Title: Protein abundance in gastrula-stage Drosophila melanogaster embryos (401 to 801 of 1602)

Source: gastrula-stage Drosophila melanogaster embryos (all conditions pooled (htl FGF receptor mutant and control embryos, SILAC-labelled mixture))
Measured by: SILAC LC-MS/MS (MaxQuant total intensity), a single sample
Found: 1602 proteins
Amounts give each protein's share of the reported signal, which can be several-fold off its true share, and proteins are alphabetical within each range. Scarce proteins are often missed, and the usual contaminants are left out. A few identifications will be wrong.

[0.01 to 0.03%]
128up Guanylate binding protein 128up
Aats-val-RA Valine--tRNA ligase
Acbp1 Acyl-CoA binding protein 1, isoform A
Acph-1 acid phosphatase
Acsl long-chain-fatty-acid--CoA ligase
Adss Adenylosuccinate synthetase
Afg3l2 AFG3 like matrix AAA peptidase subunit 2, isoform B
Agbe 1,4-alpha-glucan branching enzyme
Ak2 Adenylate kinase 2
Alat alanine transaminase
ALiX ALG-2 interacting protein X
alph Alphabet, isoform B
alpha-PheRS Phenylalanine--tRNA ligase alpha subunit
alphaSnap Alpha-soluble NSF attachment protein
anon-35F/36A NIF3-like protein 1
anon-WO0118547.327 Uncharacterized protein, isoform A
anon-WO0118547.398 LD45254p
AnxB10 Annexin B10
AnxB9 Annexin B9
Aos1 SUMO-activating enzyme subunit 1
Apt1 palmitoyl-protein hydrolase
Aralar Electrogenic aspartate/glutamate antiporter Aralar, mitochondrial
Arts Artemis, isoform A
ATPsynB ATP synthase subunit b, mitochondrial
ATPsynF Putative ATP synthase subunit f, mitochondrial
Bacc Bacchus
BcDNA:RE33866 ATP synthase F1 subunit epsilon
beta-PheRS Phenylalanine--tRNA ligase beta subunit
Cand1 Cullin-associated NEDD8-dissociated protein 1
Cdc37 Hsp90 co-chaperone Cdc37
Cdk1 Cyclin-dependent kinase 1
CG11334 Methylthioribose-1-phosphate isomerase
CG1354 Obg-like ATPase 1
CG18190-RB IP08151p
CG2915 Zinc carboxypeptidase A 1
CG30122-RB GM15464p
CG3107 Presequence protease, mitochondrial
CG3760 Protein CDV3 homolog
CG4972-RA Nicalin
CG5261 Acetyltransferase component of pyruvate dehydrogenase complex
CG5721 Armadillo repeat-containing protein 6 homolog
CG6693 J domain-containing protein CG6693
CG8209 RE50471p
CG8635 Zinc finger CCCH domain-containing protein 15 homolog
Cnx99A AT22968p
COX5B Cytochrome c oxidase subunit 5B, isoform A
Crk Adapter molecule Crk
Cs1 Probable citrate synthase, mitochondrial
Cse1 Exportin-2
CSN3 COP9 signalosome complex subunit 3
CtBP C-terminal-binding protein
CtsF Cathepsin F
Cul1 Cullin homolog 1
Cyt-c-p Cytochrome c-2
Dak1 UMP-CMP kinase
Dcps m7GpppX diphosphatase
deltaCOP Coatomer subunit delta
Dhod Dihydroorotate dehydrogenase (quinone), mitochondrial
DhpD Guanine deaminase
Dlst Dihydrolipoyllysine-residue succinyltransferase component of 2-oxoglutarate dehydrogenase complex, mitochondrial
Dmel\CG10527 Farnesoic acid O-methyl transferase domain-containing protein
Dmel\CG11267 10 kDa heat shock protein, mitochondrial
Dmel\CG11771 LD37516p
Dmel\CG1416 LD43819p
Dmel\CG1532 Uncharacterized protein, isoform A
Dmel\CG1703 ATP-binding cassette sub-family F member 1
Dmel\CG2004 LD10016p
Dmel\CG31548 Ketoreductase domain-containing protein
Dmel\CG4199 Uncharacterized protein, isoform A
Dmel\CG7054 GH14779p
Dmel\CG9281 ATP-binding cassette sub-family F member 2
Dmel\CG9331 Glyoxylate reductase/hydroxypyruvate reductase
Dmel\CG9953 Serine protease K12H4.7
DNAlig1 DNA ligase 1
Drp1 dynamin GTPase
eIF2B-delta Translation initiation factor eIF2B subunit delta
eIF2Bepsilon Translation initiation factor eIF2B subunit epsilon
eIF3b Eukaryotic translation initiation factor 3 subunit B
eIF3d1 Eukaryotic translation initiation factor 3 subunit D-1
eIF3f1 Eukaryotic translation initiation factor 3 subunit F-1
eIF3g1 Eukaryotic translation initiation factor 3 subunit G-1
eIF3h Eukaryotic translation initiation factor 3 subunit H
eIF3i Eukaryotic translation initiation factor 3 subunit I
eIF3j Eukaryotic translation initiation factor 3 subunit J
eIF3k Eukaryotic translation initiation factor 3 subunit K
eIF5B-RB Eukaryotic translation initiation factor 5B
Elp6 Elongator complex protein 6
EMC1 ER membrane protein complex subunit 1
Etf-QO Electron transfer flavoprotein-ubiquinone oxidoreductase
Fib rRNA 2'-O-methyltransferase fibrillarin
Fs(2)Ket Importin subunit beta
Gart Trifunctional purine biosynthetic protein adenosine-3
garz Golgi-specific brefeldin A-resistance guanine nucleotide exchange factor 1
GlnRS Probable glutamine--tRNA ligase
Glo1 Lactoylglutathione lyase
Gnf1 Replication factor C subunit 1
Got1 Aspartate aminotransferase, cytoplasmic
Gpdh1 Glycerol-3-phosphate dehydrogenase [NAD(+)], cytoplasmic
GstE1 GH14654p
GstE11 Glutathione S transferase E11, isoform A
GstE12 Glutathione S transferase E12, isoform A
GstO1 Glutathione S transferase O1
GstT1 Glutathione S transferase T1
hfp Poly(U)-binding-splicing factor hfp
His2B Histone H2B
HmgD High mobility group protein D
Hmu Adipocyte plasma membrane-associated protein Hemomucin
Hrb27C Heterogeneous nuclear ribonucleoprotein 27C
Ide Insulin-degrading enzyme
Idgf4 Chitinase-like protein Idgf4
Idgf6 Imaginal disk growth factor 6
Kap-alpha3 Importin subunit alpha
Klc Kinesin light chain
l(1)G0289 LD40707p
l(3)80Fj Lethal (3) 80Fj, isoform A
Lam Lamin Dm0
LD24471 LD24471p
link LD15563p
Manf Mesencephalic astrocyte-derived neurotrophic factor homolog
Map205 205 kDa microtubule-associated protein
mbf1 Multiprotein Bridging Factor 1
Mcm5 DNA replication licensing factor Mcm5
Mcm6 DNA replication licensing factor Mcm6
me31B ATP-dependent RNA helicase me31b
Mecr Enoyl-[acyl-carrier-protein] reductase, mitochondrial
mor LD06146p
Mppa Mitochondrial-processing peptidase subunit alpha
NAT1 Eukaryotic translation initiation factor 4 gamma 2
ND-51 NADH dehydrogenase [ubiquinone] flavoprotein 1, mitochondrial
ND-75 NADH-ubiquinone oxidoreductase 75 kDa subunit, mitochondrial
NDUFA8
nop5 Nucleolar protein 58
Nup50 Nuclear pore complex protein Nup50
Nup62 Nuclear pore glycoprotein p62
Ogdh1 2-oxoglutarate dehydrogenase, mitochondrial
Ost48 Dolichyl-diphosphooligosaccharide--protein glycosyltransferase 48 kDa subunit
p47 GH01724p
Paics Bifunctional phosphoribosylaminoimidazole carboxylase/phosphoribosylaminoimidazole succinocarboxamide synthetase
Pep Zinc finger protein on ecdysone puffs
Pfas Phosphoribosylformylglycinamidine synthase
Pfdn5 Probable prefoldin subunit 5
Pfdn6 Probable prefoldin subunit 6
Pgd 6-phosphogluconate dehydrogenase, decarboxylating
PolD3 DNA polymerase delta subunit 3
Pp1-87B/Pp1-13C/Pp1alpha-96A Serine/threonine-protein phosphatase alpha-2 isoform
Pp4-19C Serine/threonine-protein phosphatase 4 catalytic subunit
Prosbeta5 Proteasome subunit beta type
Prp19 Pre-mRNA-processing factor 19
Prps Ribose-phosphate pyrophosphokinase 2
Prx6a 1-Cys peroxiredoxin
Psa Aminopeptidase
Psi LD35640p
Pxt Chorion peroxidase
RanGAP Ran GTPase-activating protein
ReepB Receptor expression-enhancing protein
REG LD45860p
rept RuvB-like helicase 2
RfC3 Activator 1 subunit 5
rho-5 Dolichyl-diphosphooligosaccharide--protein glycosyltransferase subunit 1
Rho1 Ras-like GTP-binding protein Rho1
RhoGDI Rho GDP-dissociation inhibitor 3
rig Gem-associated protein 5
RPA3 GEO08380p1
Rpi ribose-5-phosphate isomerase
RpL18A Large ribosomal subunit protein eL20
RpL19 Large ribosomal subunit protein eL19
RpL26 GEO07453p1
RpL35 Large ribosomal subunit protein uL29
RpL8 Large ribosomal subunit protein uL2
Rpn11 26S proteasome non-ATPase regulatory subunit 14
Rpn13 Proteasomal ubiquitin receptor ADRM1 homolog
Rpn3 Probable 26S proteasome non-ATPase regulatory subunit 3
RpS15Aa/RpS15Ab Small ribosomal subunit protein uS8A
Rtnl1 Reticulon-like protein
Sams S-adenosylmethionine synthase
ScsbetaG Succinate--CoA ligase [GDP-forming] subunit beta, mitochondrial
SdhA Succinate dehydrogenase [ubiquinone] flavoprotein subunit, mitochondrial
Sec24CD LP05220p
Set Protein SET
sgll pyridoxal 5'-phosphate synthase
shi Dynamin
shrb Charged multivesicular body protein 4
SkpA GEO01111p1
sle Protein slender lobes
Sms RE15265p
Sptr Sepiapterin reductase
Ssrp FACT complex subunit Ssrp1
tacc Transforming acidic coiled-coil containing protein
Tap42 LD07294p
Tbca Tubulin-specific chaperone A
Tecr very-long-chain enoyl-CoA reductase
TfIIS Transcription elongation factor S-II
Tom40 Mitochondrial import receptor subunit TOM40 homolog 1
Top2 DNA topoisomerase 2
tral GH08269p
Ufm1 Ubiquitin-fold modifier 1
Uggt UDP-glucose:glycoprotein glucosyltransferase
Ugp UTP--glucose-1-phosphate uridylyltransferase
Usp7 Ubiquitin carboxyl-terminal hydrolase 7
Vap33 VAMP-associated protein 33kDa, isoform A
Vha36-1 V-type proton ATPase subunit D 1
Vha44 V-type proton ATPase subunit C
Yod1 Ubiquitin thioesterase Otu1

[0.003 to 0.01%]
Acat1 Acetyl-CoA acetyltransferase 1, isoform A
Actn Alpha-actinin, sarcomeric
AIMP1 AaRS-interacting multifunctional protein 1
AIMP2 Probable aminoacyl tRNA synthase complex-interacting multifunctional protein 2
Aldh-III Aldehyde dehydrogenase
alpha-Spec Spectrin alpha chain
alphaCOP Coatomer subunit alpha
anon-87Ab LD21727p
AP-1-2beta AP complex subunit beta
Ar2 Uncharacterized protein, isoform A
Ar3 BcDNA.GH10614
Ar5 LD24679p
ArgRS Probable arginine--tRNA ligase, cytoplasmic
Arp3 Actin-related protein 3
Ars2 Serrate RNA effector molecule homolog
Art3 type I protein arginine methyltransferase
AspRS Aspartate--tRNA ligase, cytoplasmic
atl Atlastin
aub Protein aubergine
B52 Serine-arginine protein 55
Bap55 Brahma associated protein 55kD
BcDNA:RE36920 Heat shock factor-binding protein 1
betaCOP Coatomer subunit beta
BicD Protein bicaudal D
bor ATPase family AAA domain-containing protein 3A homolog
Brr2 U5 small nuclear ribonucleoprotein 200 kDa helicase
bur GMP synthase (glutamine-hydrolyzing)
Cbp80 Nuclear cap-binding protein subunit 1
Cdk2 Cyclin-dependent kinase 2
CG10038 FAM172 family protein homolog CG10038
CG10417 Probable protein phosphatase CG10417
CG17896 Probable methylmalonate-semialdehyde/malonate-semialdehyde dehydrogenase [acylating], mitochondrial
CG18238 GH28815p
CG32500 NFU1 iron-sulfur cluster scaffold homolog, mitochondrial
CG3305-RA Lysosome-associated membrane glycoprotein 5
CG3509 CG3509 protein
CG43427 Uncharacterized protein CG43427
CG4572-RC Carboxypeptidase
CG5641 Interleukin enhancer-binding factor 2 homolog
CG5946 NADH-cytochrome b5 reductase
CG6726 Aminoacylase-1
CG8810 GEO02273p1
CG8858 Proteasome-associated protein ECM29 homolog
CIAPIN1 Anamorsin homolog
CkIIalpha Casein kinase II subunit alpha
cl Thioredoxin domain-containing protein 17
Clc Clathrin light chain
Coa7 Cytochrome c oxidase assembly factor 7 homolog
coro Coronin
COX7A Cytochrome c oxidase subunit 7A, mitochondrial
CPT2 Carnitine palmitoyltransferase 2
CSN5 COP9 signalosome complex subunit 5
CstF64 Cleavage stimulation factor 64 kD subunit
Dbp80 DEAD-box helicase Dbp80
DCP1 Decapping protein 1, isoform A
DENR Density-regulated protein homolog
Dhc64C Dynein heavy chain, cytoplasmic
dHYPK GEO07882p1
Dip-C Xaa-Pro dipeptidase
dj-1beta Protein dj-1beta
Dlc90F Dynein light chain Tctex-type
Dlic Dynein light intermediate chain
Dmel\CG12321 Proteasome assembly chaperone 2
Dmel\CG1236 Glyoxylate reductase/hydroxypyruvate reductase
Dmel\CG14434 CG14434-PA
Dmel\CG15141 LD24839p
Dmel\CG3566 Cytochrome b5
Dmel\CG3609 Trans-1,2-dihydrobenzene-1,2-diol dehydrogenase
Dmel\CG3704 GPN-loop GTPase
Dmel\CG4849 116 kDa U5 small nuclear ribonucleoprotein component
Dmel\CG7182 LD21269p
Dmel\CG8149 LD31448p
Dmel\CG8778 SD19268p
Dmel\CG9330 ATP-binding cassette sub-family F member 3
Dmel\CG9577 Delta(3,5)-Delta(2,4)-dienoyl-CoA isomerase, mitochondrial
Dmel\CG9643 Protein-lysine N-methyltransferase CG9643
dod Putative peptidyl-prolyl cis-trans isomerase dodo
dpa DNA replication licensing factor MCM4
eIF2A Eukaryotic translation initiation factor 2A
eIF3a Eukaryotic translation initiation factor 3 subunit A
eIF3e Eukaryotic translation initiation factor 3 subunit E
eIF6 Eukaryotic translation initiation factor 6
Elp4 Elongator complex protein 4
emb Exportin-1
faf Probable ubiquitin carboxyl-terminal hydrolase FAF
Fas1 Fasciclin-1
fax Failed axon connections
Fen1 Flap endonuclease 1
Fmr1 Fragile X messenger ribonucleoprotein 1 homolog
GC1 Mitochondrial glutamate carrier 2
GCS2beta Glucosidase 2 subunit beta
Glys Glycogen [starch] synthase
Grx1 Glutaredoxin-2, mitochondrial
Gs1 Glutamine synthetase 1, mitochondrial
HDAC1 Histone deacetylase HDAC1
His1 Histone H1
I-2 Inhibitor-2
Imp RE72930p
Ipo9 Importin-9
Klp10A Kinesin-like protein Klp10A
l(1)G0320 Translocon-associated protein subunit alpha
l(2)41Ab Lethal (2) 41Ab, isoform B
larp La-related protein 1
lds Transcription termination factor 2
lolal Longitudinals lacking protein-like
lwr Dorsal interacting protein 4
Mal-A5 alpha-glucosidase
MAP1A Methionine aminopeptidase 1
Mcm7 DNA replication licensing factor Mcm7
MCTS1 Malignant T-cell-amplified sequence 1 homolog
mEFTs Elongation factor Ts, mitochondrial
Mic26-27 MICOS complex subunit
mRpL24 Large ribosomal subunit protein uL24m
mRpL37 Large ribosomal subunit protein mL37
mtSSB Single-stranded DNA-binding protein, mitochondrial
Naxd ATP-dependent (S)-NAD(P)H-hydrate dehydratase
ND-42 NADH dehydrogenase [ubiquinone] 1 alpha subcomplex subunit 10, mitochondrial
ND-49 Complex I-49kD
ND-B16.6 NADH dehydrogenase [ubiquinone] 1 alpha subcomplex subunit 13
ND-B17 GM23292p
ND-B22 NADH dehydrogenase [ubiquinone] 1 beta subcomplex subunit 9
ND-MLRQ GEO09626p1
nero Deoxyhypusine hydroxylase
NO66 Bifunctional lysine-specific demethylase and histidyl-hydroxylase NO66
Non2 LD45195p
Nopp140 Nopp140, isoform F
Not1 Not1, isoform E
NP15.6 NADH dehydrogenase [ubiquinone] 1 beta subcomplex subunit 11, mitochondrial
Npl4 Nuclear protein localization protein 4 homolog
Nrd1 FI23714p1
Nsf2 Vesicle-fusing ATPase 2
Nup214 Nuclear pore complex protein Nup214
Obp99c GEO07291p1
Opa1 Dynamin-like GTPase OPA1, mitochondrial
Paf-AHalpha Platelet-activating factor acetylhydrolase IB subunit beta homolog
Paip1 Poly(A) binding protein interacting protein 1, isoform E
PDCD-5 GEO07442p1
Pfdn1 GEO07746p1
pic DNA damage-binding protein 1
pix Protein Pixie
PMCA Calcium-transporting ATPase
pnut Protein peanut
poe Protein purity of essence
PolD1 DNA polymerase delta catalytic subunit
polo Serine/threonine-protein kinase polo
PPP4R2r Serine/threonine-protein phosphatase 4 regulatory subunit 2
PSMG1 Proteasome assembly chaperone 1
Ptcd3 Small ribosomal subunit protein mS39
Pus7 Pseudouridylate synthase 7 homolog
QIL1 MICOS complex subunit MIC13 homolog QIL1
Rab2 Ras-related protein Rab-2
Rab7 Ras-related protein Rab7
Rad23 UV excision repair protein RAD23
RanBP3 LD02979p
Rap1 Ras-related protein Rap1
Rat1 5'-3' exoribonuclease 2 homolog
rhea Rhea, isoform H
robl Dynein light chain roadblock
Roe1 GrpE protein homolog, mitochondrial
RpL13A Large ribosomal subunit protein uL13
RpL17 Large ribosomal subunit protein uL22
RpL28 Large ribosomal subunit protein eL28
RpL34a Large ribosomal subunit protein eL34
RpL35A Large ribosomal subunit protein eL33
RpL37-1 Large ribosomal subunit protein eL37A
RpS13 Small ribosomal subunit protein uS15
rump FI21236p1
san Probable N-acetyltransferase san
sau Golgi phosphoprotein 3 homolog sauron
Scox AT19154p
ScpX Sterol carrier protein 2
sds22 GH07711p
Septin1 Septin-1
SF2 LD40489p
Sh3beta SH3 domain-binding glutamic acid-rich protein homolog
shv DnaJ homolog shv
Ski8 Uncharacterized protein
SMC2 Structural maintenance of chromosomes protein
smid MIP20544p
sn Protein singed
Snx6 Sorting nexin
spag RNA polymerase II-associated protein 3
spel1 DNA mismatch repair protein spellchecker 1
Srp54k Signal recognition particle 54 kDa protein
Srp72 Signal recognition particle subunit SRP72
Ssadh Succinate-semialdehyde dehydrogenase
TORIP LD31235p
Trap1 Heat shock protein 75 kDa, mitochondrial
TrpRS Tryptophan--tRNA ligase, cytoplasmic
Tst1 Sulfurtransferase
Ubc4 Ubiquitin-conjugating enzyme E2-22 kDa
Urod Uroporphyrinogen decarboxylase
Vinc Vinculin
Vps60 Charged multivesicular body protein 5
wdb Serine/threonine protein phosphatase 2A regulatory subunit
wmd Serine-threonine kinase receptor-associated protein
wrd Serine/threonine protein phosphatase 2A regulatory subunit
yps LD37574p